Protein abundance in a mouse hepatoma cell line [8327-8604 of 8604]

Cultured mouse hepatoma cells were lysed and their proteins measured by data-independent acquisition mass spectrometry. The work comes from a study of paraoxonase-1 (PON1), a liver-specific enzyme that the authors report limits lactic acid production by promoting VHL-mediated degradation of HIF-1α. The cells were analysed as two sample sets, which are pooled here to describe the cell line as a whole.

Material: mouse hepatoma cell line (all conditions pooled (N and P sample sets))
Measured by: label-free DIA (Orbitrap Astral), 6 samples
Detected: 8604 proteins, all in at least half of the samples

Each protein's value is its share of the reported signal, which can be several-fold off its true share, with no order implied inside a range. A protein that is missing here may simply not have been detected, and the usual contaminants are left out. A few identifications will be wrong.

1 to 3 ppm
RIKEN cDNA 4930522L14 gene (4930522L14Rik) [E9QAG4]; A disintegrin and metallopeptidase domain 3 (Adam3) [F8VQ03]; Angiopoietin-related protein 4 (Angptl4) [Q9Z1P8]; Arf-GAP with Rho-GAP domain, ANK repeat and PH domain-containing protein 2 (Arap2) [Q8BZ05]; ADP-ribosylation factor 1 (Arf1) [P84078]; HN1-like protein (AY358078) [Q6UY53]; 5-azacytidine-induced protein 2 (Azi2) [Q9QYP6]; Fanconi anemia group J protein homolog (Brip1) [Q5SXJ3]; Centrosomal protein of 83 kDa (Cep83) [Q9D5R3]; Centrosomal protein of 85 kDa-like (Cep85l) [A0A1W2P884]; Cilia- and flagella-associated protein 298 (Cfap298) [Q8BL95]; Collagen alpha-1(VII) chain (Col7a1) [Q63870]; Death domain-containing protein CRADD (Cradd) [O88843]; Leydig cell tumor 10 kDa protein homolog (D8Ertd738e) [Q8R1F0]; DEP domain-containing protein 1B (Depdc1b) [Q8BH88]; Disks large homolog 4 (Dlg4) [Q62108]; Dolichyldiphosphatase 1 (Dolpp1) [Q9JMF7]; Dual specificity protein phosphatase 4 (Dusp4) [Q8BFV3]; ETS-related transcription factor Elf-4 (Elf4) [Q9Z2U4]; Ecotropic viral integration site 5 like (Evi5l) [H3BJ67]; F-box only protein 21 (Fbxo21) [Q8VDH1]; Fibroblast growth factor receptor-like 1 (Fgfrl1) [Q91V87]; Protein FMC1 homolog (Fmc1) [Q9CR13].
Forkhead box protein O1 (Foxo1) [Q9R1E0]; Fucose-1-phosphate guanylyltransferase (Fpgt) [G5E8F4]; Neutral alpha-glucosidase C (Ganc) [Q8BVW0]; EKC/KEOPS complex subunit GON7 (Gon7) [P0C8B4]; Glycerol-3-phosphate dehydrogenase [NAD(+)], cytoplasmic (Gpd1) [P13707]; Integral membrane protein GPR137B (Gpr137b) [Q8BNQ3]; Homeodomain-only protein (Hopx) [Q8R1H0]; Centriolar and ciliogenesis-associated protein HYLS1 (Hyls1) [Q9CXX0]; Non-homologous end joining factor IFFO1 (Iffo1) [Q8BXL9]; Intraflagellar transport protein 80 homolog (Ift80) [Q8K057]; Josephin-1 (Josd1) [Q9DBJ6]; Katanin p60 ATPase-containing subunit A1 (Katna1) [Q9WV86]; Kinesin-like protein KIF18B (Kif18b) [Q6PFD6]; Kelch domain-containing protein 10 (Klhdc10) [Q6PAR0]; Kelch-like protein 23 (Klhl23) [Q6GQU2]; Klra18 protein (Klra18) [Q2M2N3]; LysM and putative peptidoglycan-binding domain-containing protein 3 (Lysmd3) [Q99LE3]; DNA helicase MCM9 (Mcm9) [Q2KHI9]; Protein N-lysine methyltransferase METTL21A (Mettl21A) [Q9CQL0]; Microtubule-associated tumor suppressor candidate 2 homolog (Mtus2) [Q3UHD3]; Myosin-7 (Myh7) [Q91Z83]; Palmitoleoyl-protein carboxylesterase NOTUM (Notum) [Q8R116]; Atrial natriuretic peptide receptor 1 (Npr1) [P18293].
Mineralocorticoid receptor (Nr3c2) [Q8VII8]; 5'(3')-deoxyribonucleotidase, mitochondrial (Nt5m) [Q8VCE6]; Partner and localizer of BRCA2 (Palb2) [Q3U0P1]; Cytoplasmic phosphatidylinositol transfer protein 1 (Pitpnc1) [Q8K4R4]; DNA polymerase delta subunit 4 (Pold4) [Q9CWP8]; DNA-directed DNA/RNA polymerase mu (Polm) [Q9JIW4]; Periphilin-1 C-terminal domain-containing protein (Pphln1-ps1) [Q9CZ70]; Peroxisome proliferator-activated receptor gamma coactivator-related protein 1 (Pprc1) [Q6NZN1]; Rap1 GTPase-activating protein 1 (Rap1gap) [A2ALS5]; Calcipressin-1 (Rcan1) [Q9JHG6]; Calcipressin-3 (Rcan3) [Q9JKK0]; Ras and Rab interactor 2 (Rin2) [Q9D684]; E3 ubiquitin-protein ligase RNF115 (Rnf115) [Q9D0C1]; E3 ubiquitin-protein ligase RNF26 (Rnf26) [Q8BUH7]; Lathosterol oxidase (Sc5d) [O88822]; Sciellin (Scel) [Q9EQG3]; Sentrin-specific protease 2 (Senp2) [Q91ZX6]; Reduced folate transporter (Slc19a1) [P41438]; Thiamine transporter 1 (Slc19a2) [Q9EQN9]; Small integral membrane protein 11 (Smim11) [Q99J19]; snRNA-activating protein complex subunit 4 (Snapc4) [Q8BP86]; SPATS2-like protein (Spats2l) [Q91WJ7]; CMP-N-acetylneuraminate-beta-1,4-galactoside alpha-2,3-sialyltransferase (St3gal3) [P97325].
Beta-galactoside alpha-2,6-sialyltransferase 1 (St6gal1) [Q64685]; Syntaxin-binding protein 6 (Stxbp6) [Q8R3T5]; TBC1 domain family member 8 (Tbc1d8) [Q9Z1A9]; Thyrotroph embryonic factor (Tef) [Q9JLC6]; Terminal nucleotidyltransferase 4A (Tent4a) [Q6PB75]; Tissue factor pathway inhibitor (Tfpi) [O54819]; Transmembrane protein 131-like (Tmem131l) [Q3U3D7]; Transmembrane protein 231 (Tmem231) [Q3U284]; Meckelin (Tmem67) [Q8BR76]; Protein-tyrosine sulfotransferase 1 (Tpst1) [O70281]; TNF receptor-associated factor 3 (Traf3) [Q60803]; Taste receptor cell protein 1 (Trcg1) [Q58Y74]; Splicing factor U2AF 26 kDa subunit (U2af1l4) [Q8BGJ9]; Serine/threonine-protein kinase ULK2 (Ulk2) [Q9QY01]; Serine/threonine-protein kinase ULK3 (Ulk3) [Q3U3Q1]; WD repeat-containing protein 90 (Wdr90) [Q6ZPG2]; Bifunctional 3'-5' exonuclease/ATP-dependent helicase WRN (Wrn) [O09053]; XIAP-associated factor 1 (Xaf1) [Q5NBU8]; Solute carrier family 53 member 1 (Xpr1) [Q9R031]; Zinc finger and BTB domain containing 37 (Zbtb37) [Q14CI5]; Zinc finger CCHC-type and RNA-binding motif-containing protein 1 (Zcrb1) [Q9CZ96]; Palmitoyltransferase ZDHHC8 (Zdhhc8) [Q5Y5T5]; Zinc finger protein ZFAT (Zfat) [Q7TS63].
C2H2-type domain-containing protein (Zfp280b) [Q3UMQ7]; MKIAA0628 protein (Zfp623) [Q8VDH6]; cDNA sequence BC023179 (Zfp772) [Q32P06]; Zinc finger protein 81 (Zfp81) [B8JJZ7]; Zinc finger protein 9 (Zfp9) [Q8BIS1]; Zinc finger protein 436 (Znf436) [Q8BPP0].

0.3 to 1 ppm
RIKEN cDNA 0610040J01 gene (0610040J01Rik) [A0A0G2JDR8]; RIKEN cDNA 2610008E11 gene (2610008E11Rik) [G3X964]; RIKEN cDNA 2610021A01 gene (2610021A01Rik) [E9Q0Q3]; Zinc finger protein 935 (8430426H19Rik) [Q14DI0]; Activin receptor type-1B (Acvr1b) [Q61271]; Beta-2 adrenergic receptor (Adrb2) [P18762]; Angiomotin (Amot) [Q8VHG2]; Ankyrin repeat domain-containing protein 13B (Ankrd13b) [Q5F259]; Rho GTPase-activating protein 19 (Arhgap19) [Q8BRH3]; Rho GTPase-activating protein 26 (Arhgap26) [Q6ZQ82]; Rho GTPase-activating protein 29 (Arhgap29) [Q8CGF1]; Rho guanine nucleotide exchange factor 19 (Arhgef19) [Q8BWA8]; Rho guanine nucleotide exchange factor 2 (Arhgef2) [Q60875]; Rho guanine nucleotide exchange factor 39 (Arhgef39) [Q66JY6]; Abnormal spindle-like microcephaly-associated protein homolog (Aspm) [Q8CJ27].
Protein Atg16l2 (Atg16l2) [Q6KAU8]; Cysteine protease ATG4D (Atg4d) [Q8BGV9]; Autophagy-related protein 9B (Atg9b) [Q6EBV9]; Attractin-like protein 1 (Atrnl1) [Q6A051]; Expressed sequence AU041133 (AU041133) [A0A0J9YVH3]; Brain acid soluble protein 1 (Basp1) [Q91XV3]; BBSome complex member BBS7 (Bbs7) [Q8K2G4]; Protein aurora borealis (Bora) [Q8BS90]; BTB (POZ) domain containing 2 (Btbd2) [E9PY28]; CDK5 and ABL1 enzyme substrate 1 (Cables1) [Q9ESJ1]; Cytosolic arginine sensor for mTORC1 subunit 2 (Castor2) [Q8CAB8]; Zinc finger protein castor homolog 1 (Casz1) [Q9CWL2]; Coiled-coil domain-containing protein 134 (Ccdc134) [Q8C7V8]; Protein Daple (Ccdc88c) [Q6VGS5]; CMRF35-like molecule 7 (Cd300lb) [Q3U497].
Uncharacterized protein (Cd99) [Q9DCI2]; Dual specificity protein phosphatase CDC14A (Cdc14a) [Q6GQT0]; Cell division cycle protein 20 homolog (Cdc20) [Q9JJ66]; Cell division cycle-associated protein 4 (Cdca4) [Q9CWM2]; CDAN1-interacting nuclease 1 (Cdin1) [Q3U4G0]; Cyclin-dependent kinase 16 (Cdk16) [Q04735]; Cyclin-dependent kinase 20 (Cdk20) [Q9JHU3]; Cyclin-dependent kinase-like 5 (Cdkl5) [Q3UTQ8]; Cyclin-dependent kinase inhibitor 3 (Cdkn3) [Q810P3]; Centrosomal protein of 89 kDa (Cep89) [Q9CZX2]; Claudin-23 (Cldn23) [Q9D7D7]; Battenin (Cln3) [Q61124]; Collagen alpha-1(I) chain (Col1a1) [P11087]; C-X-C motif chemokine 15 (Cxcl15) [Q9WVL7]; Cyclin-D-binding Myb-like transcription factor 1 (Dmtf1) [Q8CE22].
Dynein axonemal assembly factor 9 (Dnaaf9) [Q7TT23]; Protein downstream neighbor of Son (Donson) [Q9QXP4]; Protein DOP1B (Dop1b) [Q3UHQ6]; protein-serine/threonine phosphatase (Dusp16) [Q6PCP3]; Erythroferrone (Erfe) [Q6PGN1]; Ewing's tumor-associated antigen 1 homolog (Etaa1) [Q5SVT3]; ETS translocation variant 4 (Etv4) [P28322]; F-box/WD repeat-containing protein 10 (Fbxw10) [Q5SUS0]; Tyrosine-protein kinase Fes/Fps (Fes) [P16879]; Hepatocyte nuclear factor 3-alpha (Foxa1) [P35582]; Forkhead box protein M1 (Foxm1) [O08696]; Galactoside alpha-(1,2)-fucosyltransferase 2 (Fut2) [Q9JL27]; Sodium/potassium-transporting ATPase subunit gamma (Fxyd2) [Q04646]; Gamma-aminobutyric acid receptor subunit pi (Gabrp) [Q8QZW7]; Novel KRAB box and zinc finger, C2H2 type domain containing protein (Gm14305) [A2BE23].
Guanine nucleotide-binding protein subunit alpha-15 (Gna15) [P30678]; G-protein-signaling modulator 2 (Gpsm2) [Q8VDU0]; G protein-coupled receptor kinase 5 (Grk5) [Q8VEB1]; Glutathione S-transferase Mu 4 (Gstm4) [Q8R5I6]; Transcription factor IIIA (Gtf3a) [Q8VHT7]; Factor VII-activating protease (Habp2) [Q8K0D2]; Immediate early response gene 5 protein (Ier5) [O89113]; Intraflagellar transport protein 27 homolog (Ift27) [Q9D0P8]; Insulin-like growth factor-binding protein complex acid labile subunit (Igfals) [P70389]; Zinc finger protein Helios (Ikzf2) [P81183]; Phosphatidylinositol polyphosphate 5-phosphatase type IV (Inpp5e) [Q9JII1]; Insulin-induced gene 2 protein (Insig2) [Q91WG1]; Inversin (Invs) [O89019]; Interferon regulatory factor 1 (Irf1) [P15314]; Interferon regulatory factor 8 (Irf8) [P23611].
Immunity-related GTPase family M protein 2 (Irgm2) [A0A140LIF8]; Potassium channel tetramerisation domain containing 1 (Kctd1) [E9Q6T9]; ER lumen protein-retaining receptor 2 (Kdelr2) [Q9CQM2]; Protein moonraker (Kiaa0753) [Q6A000]; Kinesin-like protein KIF18A (Kif18a) [Q91WD7]; Centrosomal protein kizuna (Kiz) [Q3UXL4]; tRNA wybutosine-synthesizing protein 4 (Lcmt2) [Q8BYR1]; Histone H2B (LOC665622) [Q921L4]; Leucine-rich repeat-containing protein 25 (Lrrc25) [Q8K1T1]; Leucine-rich repeat-containing protein 42 (Lrrc42) [Q8R2U7]; Leucine-rich repeat-containing protein 75A (Lrrc75a) [Q7TSF4]; Histidine protein methyltransferase 1 homolog (Mettl18) [Q9CZ09]; Molybdenum cofactor sulfurase (Mocos) [Q14CH1]; Macrophage-expressed gene 1 protein (Mpeg1) [A1L314]; Myb/SANT-like DNA-binding domain-containing protein 3 (Msantd3) [Q9CR78].
N-acyl-phosphatidylethanolamine-hydrolyzing phospholipase D (Napepld) [Q8BH82]; Nestin (Nes) [Q6P5H2]; Ninjurin-1 (Ninj1) [O70131]; NUAK family SNF1-like kinase 2 (Nuak2) [Q8BZN4]; Nucleotide triphosphate diphosphatase NUDT15 (Nudt15) [Q8BG93]; Dehydrodolichyl diphosphate synthase complex subunit Nus1 (Nus1) [Q99LJ8]; Inactive 2'-5' oligoadenylate synthetase 1C (Oas1c) [Q924S2]; Ornithine decarboxylase antizyme 1 (Oaz1) [P54369]; Mimecan (Ogn) [Q62000]; Oxysterol-binding protein-related protein 10 (Osbpl10) [S4R1M9]; Protocadherin gamma C4 (Pcdhgc4) [Q91XX0]; High affinity 3',5'-cyclic-AMP phosphodiesterase 7A (Pde7a) [P70453]; Platelet-derived growth factor receptor alpha (Pdgfra) [P26618]; Platelet endothelial aggregation receptor 1 (Pear1) [Q8VIK5]; 6-phosphofructo-2-kinase/fructose-2,6-biphosphatase 3 (Pfkfb3) [A0A0A6YY64].
Phosphorylase b kinase gamma catalytic chain, liver/testis isoform (Phkg2) [Q9DB30]; E3 SUMO-protein ligase PIAS3 (Pias3) [O54714]; Phosphatidylinositol N-acetylglucosaminyltransferase subunit H (Pigh) [Q5M9N4]; Phosphatidylinositol-4-phosphate 3-kinase catalytic subunit type 2 beta (Pik3c2b) [E9QAN8]; Homeobox protein PKNOX1 (Pknox1) [O70477]; Group XIIA secretory phospholipase A2 (Pla2g12a) [Q9EPR2]; Serine/threonine-protein kinase PLK4 (Plk4) [Q64702]; Pancreatic progenitor cell differentiation and proliferation factor (Ppdpf) [Q9CR37]; PR domain zinc finger protein 1 (Prdm1) [Q60636]; Protein arginine N-methyltransferase 2 (Prmt2) [Q9R144]; Protein-tyrosine kinase 2-beta (Ptk2b) [Q9QVP9]; Receptor-type tyrosine-protein phosphatase H (Ptprh) [E9Q0N2]; Protein preY, mitochondrial (Pyurf) [Q9D1C3]; DNA repair protein RAD52 homolog (Rad52) [P43352]; Rap guanine nucleotide exchange factor 2 (Rapgef2) [Q8CHG7].
Ral guanine nucleotide dissociation stimulator-like 2 (Rgl2) [Q61193]; RPA-interacting protein (Rpain) [Q9CWY9]; Protein fantom (Rpgrip1l) [Q8CG73]; RUN domain-containing protein 3A (Rundc3a) [O08576]; Small glutamine-rich tetratricopeptide repeat-containing protein beta (Sgtb) [Q8VD33]; SH2 domain-containing adapter protein F (Shf) [Q8CG80]; Serine/threonine-protein kinase SIK1 (Sik1) [Q60670]; Signal-induced proliferation-associated 1-like protein 2 (Sipa1l2) [Q80TE4]; SKA complex subunit 1 (Ska1) [Q9CPV1]; Solute carrier family 35 member E2A (Slc35e2a) [Q8C811]; SMC5-SMC6 complex localization factor protein 1 (Slf1) [Q8R3P9]; snRNA-activating protein complex subunit 3 (Snapc3) [Q9D2C9]; SNF-related serine/threonine-protein kinase (Snrk) [Q8VDU5]; Suppressor of cytokine signaling 5 (Socs5) [O54928]; Spermatogenesis-associated protein 2 (Spata2) [Q8K004].
DNA repair-scaffolding protein (Spidr) [Q8BGX7]; Calcium-responsive transactivator (Ss18l1) [Q8BW22]; TGF-beta-activated kinase 1 and MAP3K7-binding protein 3 (Tab3) [Q571K4]; Tectonic-1 (Tctn1) [Q8BZ64]; Thrombospondin-3 (Thbs3) [Q05895]; TLC domain-containing protein 4 (Tlcd4) [Q8CGF5]; Transmembrane protein 120B (Tmem120b) [Q3TA38]; Transmembrane protein 164 (Tmem164) [Q6PHN7]; Transmembrane protein 171 (Tmem171) [Q4KL18]; Transmembrane protein 41A (Tmem41a) [Q9D8U2]; Traf2 and NCK-interacting protein kinase (Tnik) [P83510]; Protein-tyrosine sulfotransferase 2 (Tpst2) [O88856]; E3 ubiquitin-protein ligase TRAIP (Traip) [Q8VIG6]; E3 ubiquitin-protein ligase TRIM13 (Trim13) [Q9CYB0]; Tripartite motif-containing protein 30A (Trim30a) [P15533].
E3 ubiquitin-protein ligase TRIM37 (Trim37) [Q6PCX9]; Vimentin-type intermediate filament-associated coiled-coil protein (Vmac) [Q8BP01]; WD repeat-containing protein 19 (Wdr19) [Q3UGF1]; WD repeat-containing protein 54 (Wdr54) [Q9R0D8]; Protein yippee-like 3 (Ypel3) [P61237]; MKIAA4229 protein (Zfp113) [Q8C689]; Zinc finger protein 157 (Zfp157) [Q6PCM4]; Zinc finger protein 267 (Zfp267) [A0A0G2JEM5]; Zinc finger protein 60 (Zfp60) [P16374]; Zinc finger protein 688 (Zfp688) [E9Q5M9]; Zinc finger protein 808 (Zfp808) [B8JJZ4]; Zinc finger prtoein 943 (Zfp943) [Q6NZP4]; Zinc finger, MYM domain containing 1 (Zmym1) [A2A7T8]; Zinc finger, MYM-type 6 (Zmym6) [B2RU44]; Zinc finger protein 740 (Znf740) [Q6NZQ6].
Zinc finger and SCAN domain-containing protein 12 (Zscan12) [Q9Z1D7].

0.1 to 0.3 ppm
RIKEN cDNA A630089N07 gene (A630089N07Rik) [A0A338P6Q3]; Mitotic checkpoint serine/threonine-protein kinase BUB1 (Bub1) [O08901]; Follistatin-related protein 3 (Fstl3) [Q9EQC7]; Histamine H1 receptor (Hrh1) [P70174]; Lysophosphatidic acid receptor 2 (Lpar2) [Q9JL06]; Mitogen-activated protein kinase kinase kinase kinase 2 (Map4k2) [Q61161]; Mevalonate kinase (Mvk) [Q9R008]; NADH-ubiquinone oxidoreductase chain 4 (ND4) [A3E4B6]; Spindlin-4 (Spin4) [Q8K1L2].
Transforming growth factor-beta-induced protein ig-h3 (Tgfbi) [P82198]; Zinc finger BED domain-containing protein 4 (Zbed4) [Q80WQ9]; Palmitoyltransferase ZDHHC9 (Zdhhc9) [P59268]; Zinc finger protein 933 (Zfp933) [Q6PEE4]; Zinc finger protein 821 (Znf821) [Q6PD05].